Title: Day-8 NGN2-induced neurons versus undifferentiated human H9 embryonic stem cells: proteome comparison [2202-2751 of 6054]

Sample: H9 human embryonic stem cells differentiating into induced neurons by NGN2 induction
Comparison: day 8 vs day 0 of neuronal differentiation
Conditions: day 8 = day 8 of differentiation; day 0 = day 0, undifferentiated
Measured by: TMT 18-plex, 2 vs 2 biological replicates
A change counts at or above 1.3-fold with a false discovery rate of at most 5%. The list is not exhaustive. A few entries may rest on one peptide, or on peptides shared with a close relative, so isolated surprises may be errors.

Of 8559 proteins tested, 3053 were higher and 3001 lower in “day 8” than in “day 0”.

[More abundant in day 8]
symbol,fold change,replicates agreeing,q
ZNF76,2.5x,2/2,2e-06
PRKAR2A,2.5x,2/2,4e-07
HSD11B1L,2.5x,2/2,9e-05
GALNT11,2.5x,2/2,8e-06
C10orf53,2.5x,2/2,7e-06
MTFR1L,2.5x,2/2,1e-07
ATP5F1E,2.5x,2/2,5e-05
WDTC1,2.5x,2/2,5e-05
OSCP1,2.5x,2/2,1e-05
TULP4,2.5x,2/2,8e-06
TTC5,2.5x,2/2,1e-07
ECI1,2.5x,2/2,8e-07
IAH1,2.5x,2/2,7e-06
DUSP15,2.5x,2/2,2e-05
PMVK,2.5x,2/2,1e-07
MOCS2,2.5x,2/2,1e-07
APH1B,2.5x,2/2,3e-05
TTC3,2.5x,2/2,1e-06
RAB4A,2.5x,2/2,6e-07
RAB22A,2.5x,2/2,3e-06
ERCC1,2.5x,2/2,3e-06
LRP12,2.5x,2/2,8e-07
FUT8,2.5x,2/2,2e-06
TGFBRAP1,2.5x,2/2,2e-07
NAALAD2,2.5x,2/2,2e-05
PEX11B,2.5x,2/2,1e-07
PFN2,2.5x,2/2,1e-07
EPB41L1,2.5x,2/2,4e-07
BLOC1S3,2.5x,2/2,2e-05
SEZ6,2.5x,2/2,2e-05
STK38,2.5x,2/2,1e-07
DECR1,2.5x,2/2,3e-07
NATD1,2.5x,2/2,4e-05
ALDH2,2.5x,2/2,2e-07
WASF1,2.5x,2/2,1e-06
SNAP91,2.5x,2/2,3e-07
CLYBL,2.5x,2/2,9e-07
COX7A2,2.5x,2/2,3e-07
PEX5L,2.5x,2/2,1e-06
FRRS1L,2.5x,2/2,4e-06
HLCS,2.5x,2/2,2e-07
GFRA1,2.5x,2/2,4e-06
FOXK1,2.5x,2/2,2e-07
BCDIN3D,2.5x,2/2,4e-06
KIAA1549,2.5x,2/2,2e-07
GNB1,2.5x,2/2,3e-07
SESN2,2.5x,2/2,9e-06
GNAI3,2.5x,2/2,2e-07
SNRK,2.5x,2/2,1e-06
PLD3,2.5x,2/2,1e-07
ADK,2.5x,2/2,1e-07
CDAN1,2.5x,2/2,1e-06
TTBK1,2.5x,2/2,6e-06
DCAF6,2.5x,2/2,1e-06
GNB2,2.5x,2/2,2e-07
CYRIA,2.5x,2/2,2e-07
PCDHGC3,2.5x,2/2,5e-07
PPP6R2,2.5x,2/2,3e-07
WDR17,2.4x,2/2,4e-05
TRMT10A,2.4x,2/2,0.0001
ARPC1A,2.4x,2/2,3e-07
PLCB1,2.4x,2/2,3e-06
DCTN1,2.4x,2/2,1e-07
PCDH17,2.4x,2/2,0.0002
GBA1,2.4x,2/2,2e-07
GDPGP1,2.4x,2/2,3e-07
FGD4,2.4x,2/2,3e-07
ARL10,2.4x,2/2,2e-06
MAP2K5,2.4x,2/2,1e-06
DCAF5,2.4x,2/2,5e-05
MICU3,2.4x,2/2,1e-05
C9orf40,2.4x,2/2,1e-05
ACADVL,2.4x,2/2,1e-07
AHNAK,2.4x,2/2,1e-07
JAM3,2.4x,2/2,4e-05
SCRN1,2.4x,2/2,1e-07
BRSK2,2.4x,2/2,4e-07
MT-ND4,2.4x,2/2,3e-05
MPRIP,2.4x,2/2,2e-07
SLC41A3,2.4x,2/2,3e-05
MTCL2,2.4x,2/2,2e-07
MAPK12,2.4x,2/2,2e-05
CCDC90B,2.4x,2/2,7e-07
TMEM123,2.4x,2/2,5e-07
FLYWCH1,2.4x,2/2,2e-05
CACNG5,2.4x,2/2,0.0001
BTN2A1,2.4x,2/2,3e-06
GSTZ1,2.4x,2/2,1e-07
PHYKPL,2.4x,2/2,9e-07
TGFBR1,2.4x,2/2,3e-07
TRAK2,2.4x,2/2,2e-06
LOXL3,2.4x,2/2,6e-06
ZNF148,2.4x,2/2,1e-06
FGFRL1,2.4x,2/2,2e-06
ACTR1A,2.4x,2/2,2e-07
SIL1,2.4x,2/2,8e-06
ANKRD50,2.4x,2/2,2e-06
C6orf136,2.4x,2/2,0.0001
PPP1CB,2.4x,2/2,2e-05
ST7,2.4x,2/2,1e-06
FCSK,2.4x,2/2,3e-07
UBE2Q2,2.4x,2/2,4e-07
CRBN,2.4x,2/2,1e-06
AKR7A2,2.4x,2/2,1e-07
CDC42EP4,2.4x,2/2,1e-06
PDE6D,2.4x,2/2,4e-07
ZNF445,2.4x,2/2,4e-05
LCORL,2.4x,2/2,1e-05
DENND5B,2.4x,2/2,4e-06
ATP6V1H,2.4x,2/2,2e-07
RCAN1,2.4x,2/2,5e-07
SPIRE1,2.4x,2/2,9e-07
RB1,2.4x,2/2,1e-07
IPO13,2.4x,2/2,1e-07
SLC35B4,2.4x,2/2,0.0002
RAB3D,2.4x,2/2,1e-06
PLEKHA6,2.4x,2/2,1e-06
PAN2,2.4x,2/2,4e-07
PCDHGB4,2.4x,2/2,0.004
ATF6B,2.4x,2/2,1e-05
OGA,2.4x,2/2,1e-07
GLO1,2.4x,2/2,2e-07
ABHD14B,2.4x,2/2,2e-07
SNAPIN,2.4x,2/2,3e-06
FERRY3,2.4x,2/2,3e-07
MPC2,2.4x,2/2,2e-07
EMILIN1,2.4x,2/2,1e-05
RTN4,2.4x,2/2,3e-07
PTS,2.4x,2/2,2e-06
BPHL,2.4x,2/2,2e-07
TSPAN14,2.4x,2/2,1e-06
MED22,2.4x,2/2,3e-05
ZMIZ1,2.4x,2/2,1e-06
RNH1,2.4x,2/2,7e-07
ZNF358,2.4x,2/2,0.001
PRMT6,2.4x,2/2,8e-07
SERINC1,2.4x,2/2,8e-07
FN3K,2.4x,2/2,4e-06
PHAF1,2.4x,2/2,2e-06
DCTN6,2.4x,2/2,9e-06
GDPD1,2.4x,2/2,1e-07
CSGALNACT2,2.4x,2/2,2e-05
HDHD2,2.4x,2/2,1e-07
DNAAF9,2.4x,2/2,4e-06
GPHN,2.4x,2/2,2e-07
RANBP17,2.4x,2/2,4e-07
CAMKV,2.4x,2/2,2e-07
PTPN9,2.4x,2/2,2e-07
PDGFRA,2.4x,2/2,0.0001
DES,2.3x,2/2,2e-06
ACADS,2.3x,2/2,1e-06
RPTOR,2.3x,2/2,6e-07
TIPRL,2.3x,2/2,2e-07
AGPAT1,2.3x,2/2,5e-07
AP2A2,2.3x,2/2,2e-07
ZFYVE16,2.3x,2/2,8e-07
XYLB,2.3x,2/2,2e-06
MYEF2,2.3x,2/2,2e-07
CHN1,2.3x,2/2,7e-07
DMAC2L,2.3x,2/2,2e-07
FAM118A,2.3x,2/2,4e-07
GNB3,2.3x,2/2,7e-07
MTHFSD,2.3x,2/2,2e-06
CAPN2,2.3x,2/2,2e-07
ADCY6,2.3x,2/2,9e-07
IGSF3,2.3x,2/2,1e-06
FOXP4,2.3x,2/2,8e-07
SLK,2.3x,2/2,2e-07
OTUD7A,2.3x,2/2,2e-06
FNDC3A,2.3x,2/2,1e-05
GUSB,2.3x,2/2,8e-07
MT-ND5,2.3x,2/2,2e-05
MAP2K4,2.3x,2/2,2e-07
RNASEL,2.3x,2/2,1e-05
CAPN5,2.3x,2/2,2e-07
TOM1,2.3x,2/2,3e-07
SLC25A10,2.3x,2/2,8e-07
ANK2,2.3x,2/2,3e-07
TBCB,2.3x,2/2,2e-07
EIF4E3,2.3x,2/2,7e-06
STAM,2.3x,2/2,2e-07
DCTN3,2.3x,2/2,1e-06
UNC13A,2.3x,2/2,2e-07
USP47,2.3x,2/2,2e-07
P2RX4,2.3x,2/2,8e-05
ASAH1,2.3x,2/2,2e-07
CCDC85C,2.3x,2/2,2e-05
BPNT2,2.3x,2/2,2e-07
ATPAF2,2.3x,2/2,5e-07
RNFT2,2.3x,2/2,6e-07
EFCAB2,2.3x,2/2,0.0007
PIK3R1,2.3x,2/2,2e-06
TKFC,2.3x,2/2,2e-07
FHOD3,2.3x,2/2,2e-06
TUBA1A,2.3x,2/2,6e-07
PPP6C,2.3x,2/2,1e-05
PCDHB14,2.3x,2/2,9e-06
ERH,2.3x,2/2,1e-05
EFNB1,2.3x,2/2,2e-05
ATM,2.3x,2/2,2e-07
PPP1R3D,2.3x,2/2,5e-07
ABCB10,2.3x,2/2,5e-07
CDK5,2.3x,2/2,7e-07
RAB32,2.3x,2/2,3e-07
NFYC,2.3x,2/2,6e-07
NDUFA11,2.3x,2/2,1e-06
RGS12,2.3x,2/2,8e-07
KDELR1,2.3x,2/2,2e-06
GYG1,2.3x,2/2,2e-06
NFKBIE,2.3x,2/2,2e-05
EOLA2,2.3x,2/2,4e-06
COLGALT2,2.3x,2/2,1e-06
NRIP1,2.3x,2/2,1e-05
PALM2AKAP2,2.3x,2/2,2e-07
NDUFB8,2.3x,2/2,1e-05
TMEM192,2.3x,2/2,6e-07
PREPL,2.3x,2/2,2e-07
NRXN1,2.3x,2/2,6e-07
TTC8,2.3x,2/2,8e-07
USP31,2.3x,2/2,4e-07
FUCA2,2.3x,2/2,2e-06
EPHA7,2.3x,2/2,5e-05
FN3KRP,2.3x,2/2,2e-07
KIFAP3,2.3x,2/2,3e-07
WDR72,2.3x,2/2,4e-05
LRRFIP2,2.3x,2/2,2e-06
EML1,2.3x,2/2,2e-07
GGT7,2.3x,2/2,3e-07
HACE1,2.3x,2/2,2e-06
YIF1A,2.3x,2/2,3e-07
RP2,2.3x,2/2,2e-07
SUCLG1,2.3x,2/2,4e-07
KIF5A,2.3x,2/2,2e-07
CEP68,2.3x,2/2,7e-05
SZT2,2.3x,2/2,2e-05
ASAP1,2.3x,2/2,2e-07
SVBP,2.3x,2/2,2e-05
ETHE1,2.3x,2/2,3e-07
SBF1,2.3x,2/2,2e-07
TMEM63C,2.3x,2/2,0.0001
ARHGAP32,2.3x,2/2,4e-07
SPG21,2.3x,2/2,3e-07
VPS37D,2.3x,2/2,0.0001
EDEM3,2.3x,2/2,3e-07
LRFN3,2.3x,2/2,8e-05
NUDT3,2.3x,2/2,3e-05
PTGR1,2.2x,2/2,4e-07
PTGFRN,2.2x,2/2,6e-07
UBQLN4,2.2x,2/2,2e-06
AKR1B1,2.2x,2/2,4e-07
FAM114A2,2.2x,2/2,2e-07
ACADSB,2.2x,2/2,5e-07
DNM2,2.2x,2/2,2e-07
SH3GL2,2.2x,2/2,4e-06
GUCY1B1,2.2x,2/2,0.0001
CASK,2.2x,2/2,2e-07
HDAC8,2.2x,2/2,5e-05
CCNDBP1,2.2x,2/2,4e-06
RNPEPL1,2.2x,2/2,2e-05
CCDC97,2.2x,2/2,0.0001
DOCK7,2.2x,2/2,2e-07
LYPLAL1,2.2x,2/2,1e-05
TLNRD1,2.2x,2/2,8e-06
LRRC8C,2.2x,2/2,7e-07
PCDHGB1,2.2x,2/2,2e-05
ZNF658,2.2x,2/2,0.0003
ANXA6,2.2x,2/2,3e-07
PCBD2,2.2x,2/2,6e-07
DNAJC5,2.2x,2/2,2e-06
TXN2,2.2x,2/2,0.0002
MT-ND6,2.2x,2/2,6e-05
DRAP1,2.2x,2/2,7e-06
AKR1A1,2.2x,2/2,7e-07
SEMA6C,2.2x,2/2,2e-05
NBDY,2.2x,2/2,0.0004

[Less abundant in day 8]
symbol,fold change,replicates agreeing,q
PPIC,2.4x,2/2,1e-06
GFPT1,2.4x,2/2,2e-07
RBM25,2.4x,2/2,3e-07
C2CD4C,2.4x,2/2,1e-06
PLSCR1,2.4x,2/2,4e-06
USP45,2.4x,2/2,2e-05
ARL6IP4,2.4x,2/2,7e-06
CGN,2.4x,2/2,1e-07
ITM2B,2.4x,2/2,2e-05
TRAIP,2.4x,2/2,7e-07
MGA,2.4x,2/2,4e-07
BIRC5,2.4x,2/2,4e-07
QSER1,2.4x,2/2,1e-07
SNAPC2,2.4x,2/2,9e-07
TULP3,2.4x,2/2,1e-07
PHF13,2.4x,2/2,0.01
DUSP16,2.4x,2/2,3e-07
MORF4L2,2.4x,2/2,1e-05
EIF3CL,2.4x,2/2,4e-07
NIFK,2.4x,2/2,2e-07
PTBP1,2.4x,2/2,4e-07
SPEG,2.4x,2/2,3e-05
MSH2,2.4x,2/2,1e-07
RPS7,2.4x,2/2,4e-06
CWF19L2,2.4x,2/2,2e-07
TFRC,2.4x,2/2,2e-07
TRABD,2.4x,2/2,6e-06
LRBA,2.4x,2/2,3e-07
LSM14B,2.4x,2/2,1e-07
UBR5,2.4x,2/2,1e-07
PYCR1,2.4x,2/2,6e-07
DDX23,2.4x,2/2,2e-07
TM9SF2,2.4x,2/2,1e-07
TUBA8,2.4x,2/2,3e-05
MYO1E,2.4x,2/2,1e-07
EIF3H,2.4x,2/2,1e-07
USP39,2.4x,2/2,1e-07
TAF1C,2.4x,2/2,1e-07
TARS1,2.4x,2/2,1e-07
NT5DC1,2.4x,2/2,1e-07
EIF3B,2.4x,2/2,3e-07
SQLE,2.4x,2/2,3e-07
SLC20A1,2.4x,2/2,4e-07
LEMD3,2.3x,2/2,2e-07
DIMT1,2.3x,2/2,2e-07
CHERP,2.3x,2/2,3e-07
FAM3C,2.3x,2/2,2e-07
GTF2H1,2.3x,2/2,4e-07
NUP42,2.3x,2/2,4e-07
GRB10,2.3x,2/2,9e-06
FAM111B,2.3x,2/2,2e-07
NACA,2.3x,2/2,2e-07
PSMG4,2.3x,2/2,9e-07
MYH9,2.3x,2/2,4e-07
ZNF607,2.3x,2/2,4e-05
SERBP1,2.3x,2/2,3e-06
CHTF8,2.3x,2/2,3e-07
KIAA0586,2.3x,2/2,1e-06
PRUNE2,2.3x,2/2,3e-07
PRPF40B,2.3x,2/2,6e-06
TAF1A,2.3x,2/2,5e-05
FOXM1,2.3x,2/2,1e-05
NPM1,2.3x,2/2,2e-07
PRRC2C,2.3x,2/2,5e-07
ANKZF1,2.3x,2/2,1e-06
FTL,2.3x,2/2,3e-05
RIN1,2.3x,2/2,0.0001
C2CD2,2.3x,2/2,6e-07
CAAP1,2.3x,2/2,2e-07
PSME3,2.3x,2/2,2e-07
NUP210,2.3x,2/2,2e-07
POC1A,2.3x,2/2,5e-07
PDE9A,2.3x,2/2,7e-05
METTL1,2.3x,2/2,1e-06
SAMHD1,2.3x,2/2,2e-07
ATP1B3,2.3x,2/2,4e-07
HIF1A,2.3x,2/2,0.0002
MCCC1,2.3x,2/2,4e-06
SEPHS1,2.3x,2/2,2e-07
NUP188,2.3x,2/2,2e-07
EIF3I,2.3x,2/2,2e-07
NAP1L3,2.3x,2/2,1e-05
PLEKHB2,2.3x,2/2,0.0003
LDHA,2.3x,2/2,1e-06
TOMM20,2.3x,2/2,7e-06
ALDOA,2.3x,2/2,2e-07
ZYX,2.3x,2/2,2e-07
MBOAT1,2.3x,2/2,3e-06
FASTKD3,2.3x,2/2,2e-06
ANKRD26,2.3x,2/2,2e-06
NUP50,2.3x,2/2,2e-07
STARD4,2.3x,2/2,5e-06
PSMG3,2.3x,2/2,3e-07
GYG2,2.3x,2/2,7e-05
ARMC6,2.3x,2/2,2e-07
STRBP,2.3x,2/2,6e-07
INTU,2.3x,2/2,2e-06
PRPF3,2.3x,2/2,2e-07
GTPBP2,2.3x,2/2,5e-07
LRRC41,2.3x,2/2,2e-07
MYL12B,2.3x,2/2,2e-06
YRDC,2.3x,2/2,2e-07
SMNDC1,2.3x,2/2,2e-07
HMGA1,2.3x,2/2,2e-07
CCNH,2.3x,2/2,6e-07
DDX5,2.3x,2/2,2e-07
PPP1R13L,2.3x,2/2,3e-07
TAS2R42,2.3x,2/2,5e-06
RPL34,2.3x,2/2,2e-07
CDK7,2.3x,2/2,2e-07
THOC7,2.3x,2/2,7e-06
ABCB8,2.3x,2/2,9e-07
METAP2,2.3x,2/2,2e-07
RPL23,2.3x,2/2,2e-07
COL12A1,2.3x,2/2,2e-05
RNPS1,2.3x,2/2,2e-07
NDUFAF2,2.3x,2/2,9e-07
BOLA2,2.3x,2/2,5e-06
DDX51,2.3x,2/2,5e-07
PCGF6,2.3x,2/2,1e-06
TUBD1,2.3x,2/2,5e-06
SFSWAP,2.3x,2/2,7e-07
BOK,2.3x,2/2,7e-06
ALG13,2.3x,2/2,3e-06
ANKRD27,2.3x,2/2,2e-05
NUP98,2.3x,2/2,8e-07
PEX6,2.3x,2/2,2e-06
ATAD5,2.3x,2/2,4e-05
NEMF,2.3x,2/2,3e-06
SMARCD2,2.3x,2/2,7e-07
SLC35A2,2.2x,2/2,6e-07
ZNF620,2.2x,2/2,2e-06
ANPEP,2.2x,2/2,8e-07
WWP2,2.2x,2/2,3e-07
CHD2,2.2x,2/2,2e-06
ZNF462,2.2x,2/2,6e-07
NUP107,2.2x,2/2,2e-07
PPP2R5A,2.2x,2/2,4e-06
RACGAP1,2.2x,2/2,2e-07
GART,2.2x,2/2,2e-07
COL6A2,2.2x,2/2,2e-06
PMS1,2.2x,2/2,1e-06
PHRF1,2.2x,2/2,6e-05
EURL,2.2x,2/2,7e-06
RPL35A,2.2x,2/2,2e-07
PCID2,2.2x,2/2,3e-07
CFAP298,2.2x,2/2,3e-07
RIOX2,2.2x,2/2,3e-07
YBX3,2.2x,2/2,1e-06
HMGA2,2.2x,2/2,8e-05
CEP57,2.2x,2/2,9e-06
RPL36A,2.2x,2/2,5e-07
TMA16,2.2x,2/2,2e-07
USP1,2.2x,2/2,3e-07
UGT3A1,2.2x,2/2,5e-06
GNL2,2.2x,2/2,2e-07
THUMPD2,2.2x,2/2,9e-06
AKIRIN2,2.2x,2/2,1e-05
USP32,2.2x,2/2,9e-07
POLE,2.2x,2/2,2e-07
BRD2,2.2x,2/2,7e-07
SYPL1,2.2x,2/2,2e-06
PIK3C2A,2.2x,2/2,4e-07
RAB11A,2.2x,2/2,4e-05
DNAAF5,2.2x,2/2,3e-06
GPX8,2.2x,2/2,2e-07
MMP14,2.2x,2/2,9e-07
RARS1,2.2x,2/2,2e-07
EPS8L2,2.2x,2/2,2e-07
SERPINH1,2.2x,2/2,2e-06
MST1R,2.2x,2/2,8e-05
RPL6,2.2x,2/2,2e-07
LRRFIP1,2.2x,2/2,2e-07
ZMYND19,2.2x,2/2,2e-06
RPS18,2.2x,2/2,1e-05
SYNGR1,2.2x,2/2,7e-07
PUS7L,2.2x,2/2,3e-07
GTSE1,2.2x,2/2,2e-07
GRSF1,2.2x,2/2,3e-07
RINL,2.2x,2/2,0.0005
RTTN,2.2x,2/2,1e-06
MPZL1,2.2x,2/2,1e-05
TOP2B,2.2x,2/2,7e-07
GEMIN5,2.2x,2/2,2e-07
ST6GALNAC3,2.2x,2/2,4e-05
TFAP4,2.2x,2/2,4e-06
B4GALT4,2.2x,2/2,0.0004
MYO5C,2.2x,2/2,1e-06
RIT1,2.2x,2/2,9e-07
PTGES2,2.2x,2/2,2e-07
TRIM24,2.2x,2/2,3e-07
SGMS1,2.2x,2/2,0.0006
CIP2A,2.2x,2/2,1e-06
TTC39B,2.2x,2/2,5e-06
ATF7IP,2.2x,2/2,2e-07
TAOK3,2.2x,2/2,1e-06
NOL8,2.2x,2/2,2e-06
KNL1,2.2x,2/2,3e-07
RAD18,2.2x,2/2,2e-06
ASF1B,2.2x,2/2,0.0002
TBC1D4,2.2x,2/2,3e-07
KRR1,2.2x,2/2,9e-07
RPL7L1,2.2x,2/2,2e-06
HERC2,2.2x,2/2,3e-07
ZNF532,2.2x,2/2,1e-06
LDLR,2.2x,2/2,5e-05
TSPAN6,2.2x,2/2,1e-06
MCM8,2.2x,2/2,5e-06
NLE1,2.2x,2/2,5e-06
MYO1C,2.2x,2/2,3e-07
NOL12,2.2x,2/2,8e-07
NUP160,2.2x,2/2,3e-06
PAPOLG,2.2x,2/2,4e-07
RAB3IL1,2.2x,2/2,0.0001
ZNF598,2.2x,2/2,7e-07
ATF7IP2,2.2x,2/2,0.0001
EIF5,2.1x,2/2,5e-07
RCN3,2.1x,2/2,3e-05
ALMS1,2.1x,2/2,3e-07
UBE2G1,2.1x,2/2,1e-06
CDK2AP1,2.1x,2/2,0.0002
OTUD4,2.1x,2/2,1e-06
RASIP1,2.1x,2/2,3e-05
USP16,2.1x,2/2,4e-06
ECE1,2.1x,2/2,3e-07
ZNF273,2.1x,2/2,4e-07
ACIN1,2.1x,2/2,3e-07
SMS,2.1x,2/2,8e-07
OGFOD2,2.1x,2/2,5e-06
QPCTL,2.1x,2/2,3e-06
MNAT1,2.1x,2/2,6e-07
SLC44A1,2.1x,2/2,2e-05
XRN2,2.1x,2/2,3e-06
SNCB,2.1x,2/2,3e-06
METTL17,2.1x,2/2,9e-05
STX6,2.1x,2/2,7e-07
HTRA1,2.1x,2/2,6e-06
ESYT1,2.1x,2/2,3e-07
SART1,2.1x,2/2,4e-07
CUTC,2.1x,2/2,5e-06
FABP5,2.1x,2/2,2e-06
APRT,2.1x,2/2,2e-06
ABHD17B,2.1x,2/2,2e-06
CTU2,2.1x,2/2,2e-05
CEP131,2.1x,2/2,3e-07
GPATCH8,2.1x,2/2,2e-05
SCO1,2.1x,2/2,4e-06
LGALS3BP,2.1x,2/2,1e-05
STK25,2.1x,2/2,3e-07
ITGB4,2.1x,2/2,1e-05
UPF3B,2.1x,2/2,3e-06
ZNF593,2.1x,2/2,2e-06
OMA1,2.1x,2/2,9e-07
MED15,2.1x,2/2,9e-07
CHPF,2.1x,2/2,1e-06
PDSS2,2.1x,2/2,4e-07
USP42,2.1x,2/2,1e-06
RPL17,2.1x,2/2,3e-07
FANCI,2.1x,2/2,3e-07
RBL1,2.1x,2/2,1e-06
FADD,2.1x,2/2,1e-06
ATP6V0A2,2.1x,2/2,3e-07
EEF1A1,2.1x,2/2,3e-07
RIMKLB,2.1x,2/2,0.0001
DDX46,2.1x,2/2,3e-07
DLGAP1,2.1x,2/2,4e-05
BEND3,2.1x,2/2,4e-07
ICA1,2.1x,2/2,9e-07
FNDC3B,2.1x,2/2,5e-07
ZNHIT2,2.1x,2/2,2e-06
DAPK3,2.1x,2/2,2e-06
NCAPG,2.1x,2/2,3e-07
DUT,2.1x,2/2,1e-06
RPS19,2.1x,2/2,3e-07
CENPS,2.1x,2/2,0.0001